Title: MIG2 (Regulatory protein MIG2), Saccharomyces cerevisiae

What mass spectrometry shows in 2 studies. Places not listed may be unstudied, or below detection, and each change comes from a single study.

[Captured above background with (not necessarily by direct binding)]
telomeric DNA bait vs control DNA bait pull-down, in pull-downs with DNA baits from soluble protein extracts of wild-type Saccharomyces cerevisiae cells: quantified only in telomere bait (n=4)

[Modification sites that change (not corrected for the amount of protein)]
S206 phosphorylation (P53035): nitrogen starvation vs exponential growth, wild type, in Saccharomyces cerevisiae wild-type cells grown in synthetic dextrose complete medium: 2.1x lower (n=6)
S210 phosphorylation (P53035): nitrogen starvation vs exponential growth, wild type, in Saccharomyces cerevisiae wild-type cells grown in synthetic dextrose complete medium: 2.1x lower (n=6)
T229 phosphorylation (P53035): nitrogen starvation vs exponential growth, wild type, in Saccharomyces cerevisiae wild-type cells grown in synthetic dextrose complete medium: 2.1x lower (n=6)